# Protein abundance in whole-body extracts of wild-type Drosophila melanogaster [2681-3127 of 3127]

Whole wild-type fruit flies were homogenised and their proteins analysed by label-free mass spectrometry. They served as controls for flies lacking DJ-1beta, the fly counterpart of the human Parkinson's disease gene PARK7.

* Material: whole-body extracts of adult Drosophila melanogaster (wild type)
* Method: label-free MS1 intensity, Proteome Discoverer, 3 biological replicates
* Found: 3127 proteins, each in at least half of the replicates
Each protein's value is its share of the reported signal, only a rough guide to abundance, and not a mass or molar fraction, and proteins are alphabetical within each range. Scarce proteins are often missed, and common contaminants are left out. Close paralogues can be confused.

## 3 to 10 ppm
* alc
* Alr
* Art8
* Baldspot, Very long chain fatty acid elongase 6
* Bap55
* C1GalTA, Glycoprotein-N-acetylgalactosamine 3-beta-galactosyltransferase 1
* CalpB, Calpain-B
* Ccz1, Vacuolar fusion protein CCZ1 homolog
* cert
* CG10286
* CG10359
* CG10590
* CG1091
* CG1105
* CG11577
* CG11655
* CG12096, 26S proteasome non-ATPase regulatory subunit 5
* CG12814
* CG13472
* CG14291
* CG1486
* CG15343
* CG1582
* CG16775
* CG17839
* CG2059
* CG2065
* CG2493
* CG2875
* CG3033
* CG31368
* CG31674
* CG32103
* CG3290
* CG33056
* CG33301
* CG33523
* CG3430, Mini-chromosome maintenance complex-binding protein
* CG3756
* CG4069
* CG4592
* CG4733
* CG5021, Uncharacterized Golgi apparatus membrane protein-like protein CG5021
* CG5162
* CG5205
* CG5321
* CG5414
* CG6018
* CG6404
* CG6664
* CG6766
* CG6769
* CG6796
* CG6905
* CG7694, E3 ubiquitin-protein ligase RNF181 homolog
* CG7945
* CG9147
* CG9319
* CG9578
* CG9667
* ck, Myosin-VIIa
* COQ7
* Cpsf73, Cleavage and polyadenylation specificity factor 73
* CstF-50
* Cul1, Cullin homolog 1
* Cyp4s3, Probable cytochrome P450 4s3
* Cyp6a19, Probable cytochrome P450 6a19
* dalao
* dare, NADPH:adrenodoxin oxidoreductase, mitochondrial
* Dcp-1, Caspase-1
* dnd
* Doa, Serine/threonine-protein kinase Doa
* Dys, Dystrophin, isoforms A/C/F/G/H
* egl
* eys, Protein eyes shut
* FBpp0079912
* Fmo-1
* Glyctk, Glycerate kinase
* gro, Protein groucho
* Hlc
* HmgZ, High mobility group protein Z
* IA-2
* Iswi, Chromatin-remodeling complex ATPase chain Iswi
* l(1)G0196, Inositol hexakisphosphate and diphosphoinositol-pentakisphosphate kinase
* Miga, Mitoguardin
* muskelin
* Mybbp1A, Myb-binding protein 1A
* Ndae1
* Non3, Ribosome production factor 2 homolog
* Nup153
* Nup43
* Orct, Organic cation transporter protein
* PGRP-SB1, Peptidoglycan-recognition protein SB1
* Picot, Putative inorganic phosphate cotransporter
* pod1
* Pomp
* pths, ATP-dependent RNA helicase DDX47
* r2d2
* Ranbp21
* RanBPM
* rg
* ric8a, Chaperone Ric-8
* rok
* RpI1, DNA-directed RNA polymerase I subunit RPA1
* Rrp45
* Sas10, Something about silencing protein 10
* scramb1
* shg, DE-cadherin
* slik
* SMC2
* snf, U1 small nuclear ribonucleoprotein A
* Snr1
* spin, Protein spinster
* Spn77Ba, Serine protease inhibitor 77Ba
* Src42A
* stac, Protein unc-13 homolog 4B
* swm
* Syx13
* T3dh, Probable hydroxyacid-oxoacid transhydrogenase, mitochondrial
* Tequila
* tex
* Tg
* trp, Transient receptor potential protein
* twin
* Unr, RNA-binding protein Unr
* Vps45
* yin, Peptide transporter family 1
* Ythdf, YTH domain-containing family protein

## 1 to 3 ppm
* 4E-T, Eukaryotic translation initiation factor 4E transporter
* Aats-leu
* Ak6, Adenylate kinase isoenzyme 6 homolog
* Akh, Adipokinetic hormone
* Aladin, Aladin
* alpha-Est2
* Alsin2, Putative RNA-binding protein Alsin2
* Ankle2, Ankyrin repeat and LEM domain-containing protein 2 homolog
* arm, Armadillo segment polarity protein
* aru
* Ate1, Arginyl-tRNA--protein transferase 1
* Atg18
* Atg4
* AttC, Attacin-C
* ball, Nucleosomal histone kinase 1
* bif
* bocks, LEM domain-containing protein Bocksbeutel
* Bre1, E3 ubiquitin-protein ligase Bre1
* Bruce
* Bx42, Puff-specific protein Bx42
* Ca-P60A
* CanA1, Serine/threonine-protein phosphatase 2B catalytic subunit 1
* Cda5
* Cdk2, Cyclin-dependent kinase 2
* CG10092
* CG10131
* CG10463
* CG1077
* CG10898
* CG1090, Probable sodium/potassium/calcium exchanger CG1090
* CG11034
* CG11076
* CG11306
* CG11674
* CG11679
* CG11825
* CG11897
* CG11964
* CG12007
* CG12050
* CG12213
* CG12214
* CG12237
* CG12301
* CG12325
* CG12404
* CG12560
* CG12582
* CG12780
* CG1347
* CG13601
* CG13773
* CG14286, UPF0488 protein CG14286
* CG14411
* CG14523
* CG14805
* CG14834
* CG1513
* CG15141
* CG15445
* CG15628
* CG1572
* CG1620
* CG1636
* CG16940
* CG17107
* CG17219
* CG17266
* CG17327
* CG17816
* CG17928
* CG1983
* CG2076
* CG2444
* CG2608
* CG2614, eEF1A lysine and N-terminal methyltransferase homolog
* CG2681
* CG3008
* CG30344
* CG3040
* CG31120
* CG31200
* CG3156
* CG31705
* CG31729
* CG31793
* CG31999
* CG33090, Non-lysosomal glucosylceramidase
* CG34205
* CG34422
* CG3511
* CG3532
* CG3542
* CG3680
* CG3776
* CG3842
* CG41099
* CG4159
* CG42668
* CG43090
* CG4332
* CG4364, Pescadillo homolog
* CG44009
* CG4554
* CG4623
* CG4829
* CG5010
* CG5065, Putative fatty acyl-CoA reductase CG5065
* CG5381
* CG5555
* CG5660
* CG5724
* CG5726
* CG5792
* CG5853
* CG6074
* CG6418
* CG6550, Threonylcarbamoyladenosine tRNA methylthiotransferase
* CG6712, Probable ribosome production factor 1
* CG7427
* CG7518
* CG7737
* CG7757
* CG7845
* CG8034
* CG8064
* CG8100
* CG8142
* CG8192
* CG8353
* CG8414, Polynucleotide 5'-hydroxyl-kinase NOL9
* CG8486
* CG8562
* CG8892
* CG9153
* CG9249
* CG9515
* CG9596
* CG9706
* CG9813
* CG9990
* chb, CLIP-associating protein
* CHIP
* Chmp1
* Cht2, Probable chitinase 2
* clos
* cno
* Coq5, 2-methoxy-6-polyprenyl-1,4-benzoquinol methylase, mitochondrial
* Cpr47Ef
* Cpr73D
* Cpsf100, Probable cleavage and polyadenylation specificity factor subunit 2
* cu, Nocturnin
* Cyp12c1, Probable cytochrome P450 12c1, mitochondrial
* Cyp6a13, Probable cytochrome P450 6a13
* Cyp6a8, Cytochrome P450 6a8
* dally, Division abnormally delayed protein
* dia
* Dmac2, Distal membrane arm assembly component 2
* DOR
* Dpy-30L1, Protein dpy-30 homolog
* ed
* Eip63F-1, Calcium-binding protein E63-1
* enc
* exo84
* Fas3
* fat-spondin
* fbl
* Fcp1
* fs(1)M3
* fws, Conserved oligomeric Golgi complex subunit 5
* galla-1, MIP18 family protein galla-1
* garz
* Gdap2, Protein GDAP2 homolog
* gfzf
* Gga
* Gmd, GDP-mannose 4,6 dehydratase
* Gs2, Glutamine synthetase 2 cytoplasmic
* HBS1, Protein HBS1
* homer
* Hrd3
* Hsp68, Heat shock protein 68
* indra, Zinc finger protein indra
* IntS11, Integrator complex subunit 11
* Irc
* Iru, E3 ubiquitin-protein ligase Iruka
* jv, Protein javelin
* KdelR, ER lumen protein-retaining receptor
* kl-3
* l(2)35Df
* LBR, Lamin-B receptor
* Lerp
* ligatin
* Liprin-alpha
* Lk6
* lola, Longitudinals lacking protein, isoforms F/I/K/T
* LTV1, Protein LTV1 homolog
* LUBEL, E3 ubiquitin-protein ligase lubel
* Mad1
* mahj, Protein mahjong
* Mdr49, Multidrug resistance protein homolog 49
* Mec2
* MICU1, Calcium uptake protein 1 homolog, mitochondrial
* mindy3, Ubiquitin carboxyl-terminal hydrolase MINDY-3 homolog
* miple2
* mle, Dosage compensation regulator mle
* Mmp1
* MRG15
* Mtr3
* Mur2B
* Nadsyn, Glutamine-dependent NAD(+) synthetase
* Nazo, Protein Nazo
* ncd, Protein claret segregational
* ncm, Pre-mRNA-splicing factor CWC22 homolog
* nemy
* nimC2
* Noc3, Nucleolar complex protein 3
* nuf
* Nup133, Nuclear pore complex protein Nup133
* Nup188, Nucleoporin Nup188
* Patr-1
* pcm
* Pcmt, Protein-L-isoaspartate(D-aspartate) O-methyltransferase
* peg, Protein pegasus
* Pepck1, Phosphoenolpyruvate carboxykinase [GTP]
* pHCl
* Pi4KIIalpha
* plexA
* PolD1, DNA polymerase delta catalytic subunit
* Polr2D, DNA-directed RNA polymerase II subunit Rpb4
* pot
* Ppt1, Palmitoyl-protein thioesterase 1
* psh, Serine protease persephone
* ptch, 28S rRNA (uridine-N(3))-methyltransferase
* PTPMT1, Phosphatidylglycerophosphatase and protein-tyrosine phosphatase 1
* Rap2l
* raps
* rb
* Rbf, Retinoblastoma family protein
* RhoGAP68F, Rho GTPase-activating protein 68F
* RhoGAP92B, Rho GTPase-activating protein 92B
* RNaseZ, Ribonuclease Z, mitochondrial
* RpII33
* santa-maria
* SF1
* Sf3b6, Splicing factor 3B subunit 6
* Sgt1
* sif
* skpB
* Slbp, Histone RNA hairpin-binding protein
* slif
* sm
* spel1, DNA mismatch repair protein spellchecker 1
* Spt-I
* Spt5, Transcription elongation factor SPT5
* stau, Maternal effect protein staufen
* stc, Protein shuttle craft
* syd, JNK-interacting protein 3
* Syx8
* Tango4
* Tao, Serine/threonine-protein kinase Tao
* TfIIFalpha, General transcription factor IIF subunit 1
* Top1
* Tor
* Trm1, tRNA (guanine(26)-N(2))-dimethyltransferase
* Ts, Thymidylate synthase
* Tsp96F
* Tsr1, Pre-rRNA-processing protein TSR1 homolog
* Ubr1, E3 ubiquitin-protein ligase UBR1
* Ufd4, E3 ubiquitin-protein ligase Ufd4
* Ufsp2, Probable Ufm1-specific protease 2
* vav
* waw, Translation factor waclaw, mitochondrial
* ZnT35C
* zye

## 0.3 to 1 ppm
* Aatf, Protein Aatf
* CG10038, FAM172 family protein homolog CG10038
* CG10646
* CG13458
* CG13636
* CG13905
* CG14230, Probable RNA-binding protein CG14230
* CG14641
* CG16965
* CG17110
* CG17494
* CG17598
* CG32250
* CG3335
* CG3394
* CG34355
* CG42593
* CG6231
* CG7262
* CG7747
* Cht6
* FBpp0302989
* Fitm2, Acyl-coenzyme A diphosphatase FITM2
* fs(1)h
* g, AP-3 complex subunit delta
* Jon65Ai
* Kdm5, Lysine-specific demethylase 5
* kermit
* meigo, Solute carrier family 35 member B1 homolog
* Mical
* osa, Trithorax group protein osa
* Parp, Poly [ADP-ribose] polymerase
* Plc21C, 1-phosphatidylinositol 4,5-bisphosphate phosphodiesterase classes I and II
* PolA2, DNA polymerase alpha subunit B
* PRAS40
* Psn, Presenilin homolog
* Pvr
* Pxn, Peroxidasin
* Rrp1
* sas, Putative epidermal cell surface receptor
* Tep3
* VAChT, Vesicular acetylcholine transporter

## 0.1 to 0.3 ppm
* crq, Protein croquemort
* Ect4
* Sara